Ctc1 (CST complex subunit CTC1) in Rattus norvegicus

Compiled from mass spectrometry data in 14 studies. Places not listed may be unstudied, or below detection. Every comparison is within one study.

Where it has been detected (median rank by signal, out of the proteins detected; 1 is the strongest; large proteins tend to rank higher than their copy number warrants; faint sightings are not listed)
- PC12 cells — #610 of 3900 (1 study)
- astrocytes — #1800 of 3700 (1 study)
- INS-1E cells — #2600 of 6300 (2 studies, 1600 to 3600)
- INS-1 cells — #2400 of 5000 (1 study)
- oligodendrocyte precursor cells — #2200 of 3400 (1 study)
- primitive heart tube — #3300 of 7100 (1 study)
- kidney — #3800 of 7600 (2 studies, 3700 to 3900)
- heart primordium — #3700 of 7200 (1 study)
- cultured neuronal cells — #3800 of 6300 (1 study)
- heart — #4400 of 6700 (1 study)
- bone marrow mesenchymal stromal cells — #5000 of 7300 (1 study)

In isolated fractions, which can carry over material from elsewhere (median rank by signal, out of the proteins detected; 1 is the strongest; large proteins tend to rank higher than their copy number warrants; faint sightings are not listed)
- INS-1E cells, membranes — #2600 of 9300 (1 study)

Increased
- membrane-enriched fraction of rat L6 myoblast cell line differentiated into myotubes | 3 days of differentiation vs undifferentiated myoblasts | 1.4-fold (n=3)

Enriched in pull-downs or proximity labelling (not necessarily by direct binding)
- anti-AKAP2 immunoprecipitations from primary rat cardiac fibroblasts | AKAP2 immunoprecipitation vs control IgG | quantified only in AKAP2 IP (n=3)